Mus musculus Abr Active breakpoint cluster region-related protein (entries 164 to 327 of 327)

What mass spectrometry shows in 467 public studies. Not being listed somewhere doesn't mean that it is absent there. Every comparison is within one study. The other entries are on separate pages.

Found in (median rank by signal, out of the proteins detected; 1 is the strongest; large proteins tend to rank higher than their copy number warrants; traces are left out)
- fibroblasts: rank 3500 of 7900 (1 study)
- lung: rank 3100 of 6300 (13 studies, middle half 2600 to 3300)
- calvaria: rank 2700 of 4600 (1 study)
- kidney: rank 3200 of 6600 (13 studies, middle half 2500 to 4000)
- bEnd.3 cells: rank 2900 of 5300 (2 studies, 2600 to 3100)
- intestine: rank 3500 of 7600 (3 studies, 2100 to 3800)
- embryonic fibroblasts: rank 3300 of 6900 (11 studies, middle half 3000 to 4100)
- naive CD4+ T cells: rank 2600 of 4200 (2 studies, 2000 to 3100)
- T-cell blasts: rank 2600 of 4100 (1 study)
- LM3 cells: rank 3100 of 5800 (1 study)
- liver sinusoidal endothelial cells: rank 3300 of 6500 (1 study)
- small intestine epithelium: rank 2900 of 4900 (1 study)
- leukemia stem cells: rank 3200 of 6100 (2 studies, 2000 to 4500)
- J774A.1 cells: rank 3200 of 5900 (1 study)
- MIN6 cells: rank 3800 of 8300 (1 study)
- marginal zone B cells: rank 2900 of 4900 (1 study)
- splenic marginal zone B cells: rank 2900 of 4900 (1 study)
- cortical cultures (Mus musculus with Human alphaherpesvirus 1): rank 2700 of 4100 (1 study)
- ovary: rank 3500 of 6900 (2 studies, 3300 to 3700)
- small cell lung cancer cells: rank 3200 of 5700 (1 study)
- pelvis: rank 3300 of 6100 (1 study)
- forearm bone: rank 3400 of 6400 (1 study)
- BMA3.1A7 cells: rank 3200 of 5500 (1 study)
- bone marrow pro/pre-B cells: rank 2800 of 4200 (1 study)
- LLC cells: rank 3200 of 5500 (1 study)
- gastruloids: rank 3100 of 5000 (1 study)
- lineage-negative bone marrow cells: rank 2800 of 4000 (1 study)
- cecum: rank 2900 of 4200 (1 study)
- brown adipose tissue: rank 3600 of 6600 (2 studies, 2500 to 4700)
- femur: rank 3500 of 6200 (1 study)
- cortical cultures: rank 2900 of 4200 (1 study)
- primary myoblasts: rank 3500 of 6000 (1 study)
- Th2 cells: rank 3800 of 7200 (2 studies)
- pluripotent stem cells: rank 3800 of 7000 (1 study)
- spinal cord stem cell cultures: rank 3200 of 4900 (1 study)
- visceral adipose tissue: rank 4300 of 8700 (1 study)
- NIH-3T3 cells: rank 3800 of 6800 (3 studies, 2300 to 3900)
- B cells: rank 3900 of 7000 (2 studies, 3800 to 4100)
- pericytes: rank 3400 of 5000 (1 study)
- B16 cells: rank 3600 of 5600 (1 study)
- intestinal epithelial cells: rank 4200 of 7300 (1 study)
- subcutaneous adipose tissue: rank 4600 of 8700 (1 study)
- Th17 cells: rank 3900 of 6000 (1 study)
- spermatocytes: rank 4300 of 7000 (1 study)
- lung fibroblasts: rank 4500 of 7100 (1 study)
- testis: rank 5000 of 8400 (3 studies, 3400 to 5800)
- pancreas: rank 4700 of 7400 (2 studies, 4000 to 5500)
- kidney tubules: rank 4500 of 6600 (1 study)

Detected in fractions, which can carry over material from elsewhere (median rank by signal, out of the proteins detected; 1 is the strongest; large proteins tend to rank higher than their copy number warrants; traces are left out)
- hippocampus, cytosol: rank 420 of 7800 (1 study)
- C2C12 cells, cytoplasm: rank 480 of 6900 (1 study)
- cerebral cortex, cytosol: rank 540 of 8200 (1 study)
- brain, synaptic vesicles: rank 390 of 3100 (1 study)
- striatum, synaptic membranes: rank 410 of 3000 (1 study)
- cerebral cortex, synaptosomes: rank 610 of 6400 (2 studies, 510 to 700)
- MH-S cells, extracellular vesicles: rank 580 of 4300 (1 study)
- cerebral cortex, synaptic fraction: rank 390 of 1700 (1 study)
- cerebral cortex, synaptoneurosomes: rank 890 of 8600 (1 study)
- brain, membranes: rank 620 of 3900 (3 studies, 600 to 810)
- brain, mitochondria: rank 570 of 3100 (1 study)
- hippocampus, synaptosomes: rank 790 of 5000 (3 studies, 480 to 1000)
- brain, extracellular vesicles: rank 710 of 3700 (1 study)
- cortical neuron neurites, neurites: rank 800 of 4500 (1 study)
- bone marrow, cytoplasm: rank 1100 of 7300 (1 study)
- brain, synaptoneurosomes: rank 840 of 4300 (1 study)
- bone marrow neutrophils, neutrophil extracellular traps: rank 900 of 4600 (1 study)
- bone marrow neutrophils, neutrophil extracellular traps (Mus musculus with SFTS virus): rank 900 of 4200 (1 study)
- synaptosomes: rank 780 of 3000 (1 study)
- T-cell blasts, T-cell immunological synaptosomes: rank 820 of 3300 (1 study)
- T-cell blasts, exosomes: rank 800 of 3100 (1 study)
- prefrontal cortex, synaptic membranes: rank 870 of 3100 (1 study)
- inferior colliculus, synaptosome-enriched P2 fraction: rank 1100 of 4700 (1 study)
- spinal cord, insoluble fraction: rank 1100 of 3800 (1 study)
- cortical neuron soma, soma: rank 1500 of 5800 (1 study)
- striatum, synaptosomes: rank 1700 of 7800 (1 study)
- C2C12 cells, nucleus: rank 1600 of 5800 (1 study)
- embryonic stem cells, chromatin: rank 1900 of 7900 (1 study)
- brain microvessels, microvascular fragments: rank 2500 of 9100 (1 study)

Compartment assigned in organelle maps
- cytosol (UniProt gives cell projection and dendritic spine): RAW264.7 cells
- actin cytoskeleton (UniProt gives cell projection and dendritic spine): E14TG2a cells

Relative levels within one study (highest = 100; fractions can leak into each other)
- right atrium 100, left atrium 81, right ventricle 39, left ventricle 24
- brain 100, kidney 20, liver 13
- MII oocytes 100, late 1-cell embryo 96, 4-cell embryo 90, late 2-cell embryo 89, down to blastocyst 38
- cultured microglia 100, BV-2 cells 33, microglia 15
- brain 100, kidney 24, liver 19
- brain 100, spleen 32, small intestine 29, large intestine 28, down to heart 8
- dorsal spinal cord 100, dorsal root ganglion 58, sciatic nerve 54, paw skin 43
- fractions of neural stem cells: cytosol 100, whole 85, nucleus 30
- olfactory bulb 100, septum 84, hippocampus 83, striatum 78, down to cerebellum 40

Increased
- Compound 27 Elovl1 inhibitor (5 days) vs vehicle [cytoplasmic fraction of bone marrow cells from INR leukemic mice co-cultured with bone marrow endothelial cells]: 1.7-fold (n=3)
- DSS colitis day 10 vs healthy [decellularized extracellular matrix of colon from mice]: 1.7-fold (n=5)
- medium from Atg7 knockout adipocytes vs medium from wild type adipocytes, both on high-fat diet [medium conditioned for 24 h by gonadal white adipose tissue adipocytes from high-fat-diet-fed mice]: 1.6-fold (n=4)
- Rbm20 R636Q knock-in vs wild type [NP-40 soluble fraction of left ventricles of 14-17 week old mice]: 1.4-fold (n=6)
- day 4 neutrophils vs day 0 progenitors, control cells [neutrophils differentiated from mouse Hoxb8 cells for 4 days vs mouse Hoxb8 cell-derived progenitors, before differentiation]: 2.5-fold (n=3)
- differentiated enterocyte-like state (Wnt inhibition with IWP-2) vs crypt-like state (Wnt stimulation with CHIR99021) [mini-gut organoids grown from mouse Lgr5+ intestinal stem cells in Matrigel]: 3.5-fold (n=3)
- differentiated (Wnt inhibition, IWP-2) vs crypt-like (Wnt stimulation, CHIR99021) [mini-gut organoids grown in Matrigel from mouse Lgr5+ intestinal stem cells]: 3.4-fold (n=3)
- ethanol vs untreated, in Bbs4 knockout cells [mouse kidney medullary (KM) cells]: quantified only in Bbs4 KO EtOH (n=3)
- CDAHFD vs regular chow [liver of mice]: 2-fold (n=6)
- CCl4 vs olive oil control [liver of male C57BL/6 mice]: 1.7-fold (n=3)
- hepatocyte Tsc1 knockout with RagA GTP vs wild type [livers of adult female mice after 24 h fasting]: 2-fold (n=4)
- advanced NASH (fibrotic) vs normal [liver of mice]: 2.3-fold (n=8)
- hepatocyte-specific Atg7 knockout vs control [cytoplasmic fraction of livers from 3-month-old C57BL/6 mice]: 8.5-fold
- hepatocyte Atg7 knockout with p62 S351A vs control [cytoplasmic fraction of livers from 3-month-old C57BL/6 mice]: 7.7-fold
- 32 °C vs 37 °C, both in 350 mOsm/l medium [quiescent primary lung fibroblasts from mice, grown to confluence in culture]: 1.5-fold (n=2)
- day 21 vs day 7 of osteogenic differentiation [matrix vesicles isolated from extracellular matrix of MC3T3-E1 mouse osteoblast cultures]: 1.3-fold (n=3)
- E15.5 vs E14 [neocortex lysate of CD-1 mice]: 2.2-fold (n=3)
- P0 vs E17 [neocortex lysate of CD-1 mice]: 2.2-fold (n=3)
- postnatal day 5 vs day 2 [oocytes isolated from mouse ovaries]: 5.8-fold (n=6)
- imiquimod with vehicle gel vs vehicle gel only [back skin of adult mice]: 1.6-fold (n=6)
- 4 weeks vs 1 week of age [spleen of C57BL/6J mice]: 1.7-fold (n=10)

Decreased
- LPS and IL-4 (24 h) vs naive [CD19+ B cells sorted from lymph nodes of adult C57BL/6 mice]: 5.6-fold (n=3)
- anti-CD40 (40 h) vs naive [B cells purified from lymph nodes of adult C57BL/6 mice]: 1.9-fold (n=3)
- anti-CD40 + IL-4 (40 h) vs naive [B cells purified from lymph nodes of adult C57BL/6 mice]: 6.5-fold (n=3)
- anti-IgM (40 h) vs naive [B cells purified from lymph nodes of adult C57BL/6 mice]: 8.1-fold (n=3)
- anti-IgM + anti-CD40 (40 h) vs naive [B cells purified from lymph nodes of adult C57BL/6 mice]: 8.2-fold (n=3); this study has 2 more such comparisons
- blastocyst vs full-grown oocyte [blastocysts from C57BL/6J female x PWK/PhJ male mice, cultured in vitro from 8-cell embryos vs full-grown oocytes of C57BL/6J female mice]: 23-fold (n=2)
- CD3/CD28 activation for 24 h vs non-stimulated, empty vector [primary CD4+ T cells from mice transduced with an empty vector]: 1.8-fold (n=4)
- CD3/CD28 activation for 48 h vs non-stimulated, empty vector [primary CD4+ T cells from mice transduced with an empty vector]: 2-fold (n=4)
- CD3/CD28 stimulation for 48 h vs not stimulated, Foxk1 knockout [CD8+ T cells from wild-type mice]: 4.6-fold (n=4)
- wild-type C. rodentium-attached cells (6 dpi) vs uninfected [EpCAM+ colonic epithelial cells sorted from distal colon of C57BL/6 mice]: 2.7-fold (n=3)
- CRM12 C. rodentium-attached cells (6 dpi) vs uninfected [EpCAM+ colonic epithelial cells sorted from distal colon of C57BL/6 mice]: 2.3-fold (n=3)
- serum/LIF steady state vs 2iL ground state [mouse E14Tg2a embryonic stem cells]: 1.9-fold (n=3)
- epiblast-like stem cells (72 h) vs 2iL ground state [mouse E14Tg2a embryonic stem cells]: 2.3-fold (n=3)
- 2iL to serum/LIF for 3 days vs 2iL [mouse E14Tg2a embryonic stem cells]: 2.1-fold (n=3)
- 2iL to serum/LIF for 7 days vs 2iL [mouse E14Tg2a embryonic stem cells]: 1.9-fold (n=3)
- heterozygous Chchd10 mutant knock-in vs wild type [heart tissue of mice]: 1.3-fold (n=4)
- wild-type Citrobacter rodentium infection vs uninfected [intestinal epithelial cells isolated from the colon of mice]: 1.4-fold (n=2)
- AML1-ETO-driven vs MLL-AF9-driven leukemia [leukemia stem cell-enriched GFP+Kit+ bone marrow cells from mice transplanted with LSK cells transduced with an oncogene]: 1.8-fold (n=4)
- NPLC0393 vs no NPLC0393, both with CCl4 [liver of male C57BL/6 mice]: 1.5-fold (n=3)
- p62 T352A knock-in vs p62 wild type, both with hepatocyte Atg7 knockout [cytoplasmic fraction of livers from 3-month-old C57BL/6 mice]: 4.4-fold
- osmotic stress (sucrose 450 mosm/L, 24 h) vs control medium, both Bpgm knockdown [mouse embryonic fibroblast (MEF) cells]: 1.9-fold (n=5)
- Ndufs4 knockout vs non-targeting control [allograft tumors of mouse melanoma cells grown in C57BL/6 mice]: 1.4-fold (n=4)
- 4F mini-oocytes (day 21) vs in vivo fully grown oocytes [oocyte-like cells (mini-oocytes) induced in culture from mouse embryonic stem cells vs fully grown oocytes collected from ovaries of mice]: 2.4-fold (n=3)
- 8F mini-oocytes (day 21) vs in vivo fully grown oocytes [oocyte-like cells (mini-oocytes) induced in culture from mouse embryonic stem cells vs fully grown oocytes collected from ovaries of mice]: 2.8-fold (n=3)
- round spermatids vs late diplotene spermatocytes [sorted male germ cells from mouse testis]: 2.3-fold (n=3)
- zygotene vs leptotene spermatocytes [sorted male germ cells from mouse testis]: 2-fold (n=3)
- smooth muscle-specific LRP1 knockout vs wild type [superior mesenteric artery of 14-week-old mice]: quantified only in wild type (n=4)

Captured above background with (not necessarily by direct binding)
- astrocyte TurboID endfoot pull-down vs tdTomato control pull-down, both LPS-injected [streptavidin pull-downs of biotinylated proteins from isolated cortical blood vessels of adult mice with astrocyte-specific AAV expression]: 3.4-fold (n=3)
- TurboID-expressing cells vs untransduced cells, both with biotin and PBS [streptavidin pull-downs of biotinylated proteins from BV-2 mouse microglia expressing TurboID alone vs streptavidin pull-downs of biotinylated proteins from untransduced BV-2 mouse microglia]: quantified only in TurboID PBS (n=3)
- Advillin-Cre TurboID vs Cre-negative control, both given biotin water [streptavidin pull-downs from plantar paw skin of adult mice fed biotin water]: quantified only in TurboID peripheral terminals (n=9)
- APEX2 labeling vs APEX2-negative control [streptavidin pull-downs from striatum of adult mice with APEX2 expressed in dopaminergic neurons]: quantified only in Str APEX2 (n=4)

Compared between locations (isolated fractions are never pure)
- brain capillary fraction vs whole brain lysate [Mus musculus]: 5.6-fold lower (n=4)
- isolated brain endothelial cells vs full brain tissue [Mus musculus]: 2.6-fold lower (n=4)
- cerebellum vs frontal cortex [Mus musculus]: 1.9-fold lower (n=8)
- GFP-positive interneurons vs GFP-negative cells, both from sham mice [Mus musculus]: 3.5-fold lower (n=6)
- dentate gyrus granule cells vs CA pyramidal cells [Mus musculus]: 1.6-fold higher (n=2)
- dorsal spinal cord vs dorsal root ganglia [Mus musculus]: 1.7-fold higher (n=6)
- kidney vs brain [Mus musculus]: 5.1-fold lower (n=2)
- kidney vs brain [Mus musculus]: 4.2-fold lower (n=2)
- left atrium vs left ventricle [heart tissue of mice]: 3.3-fold higher (n=3)
- liver vs brain [Mus musculus]: 8-fold lower (n=2)
- liver vs brain [Mus musculus]: 5.3-fold lower (n=2)
- mesangial cells vs endothelial cells [Mus musculus]: 1.8-fold lower (n=5)
- nucleus vs whole cell input [mouse neural stem cells]: 2.7-fold lower (n=4)
- nucleus vs cytosol [mouse neural stem cells]: 3.2-fold lower (n=4)
- sorted mast cells vs total peritoneal exudate cells [Mus musculus]: 4.8-fold higher (n=6)
- podocytes vs endothelial cells [Mus musculus]: 1.6-fold lower (n=5)
- right atrium vs right ventricle [heart tissue of mice]: 2.3-fold higher (n=3)
- TIS vs parental cell lysate [Mus musculus T-cell blasts]: 13-fold higher (n=3)
- exosomes vs parental cell lysate [Mus musculus T-cell blasts]: 14-fold higher (n=3)
- TIS vs parental cell lysate [Mus musculus T-cell blasts]: 19-fold higher (n=3)
- exosomes vs parental cell lysate [Mus musculus T-cell blasts]: 2.3-fold higher (n=3)

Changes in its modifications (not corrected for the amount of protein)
- S72 phosphorylation (Q5SSL4): high KCl (56 mM, 5 min) vs low KCl (5.6 mM, 5 min) [cultured hippocampal neurons from mouse embryos (DIV21)]: 1.7-fold lower (n=4)
- T74 phosphorylation (Q5SSL4): high KCl (56 mM, 5 min) vs low KCl (5.6 mM, 5 min) [cultured hippocampal neurons from mouse embryos (DIV21)]: 1.5-fold lower (n=4)
- Y854 phosphotyrosine (Q5SSL4): Fgfr2 lacking exon 18 vs full-length Fgfr2 [mouse NMuMG mammary epithelial cells stably expressing the indicated construct]: 2.3-fold higher (n=3)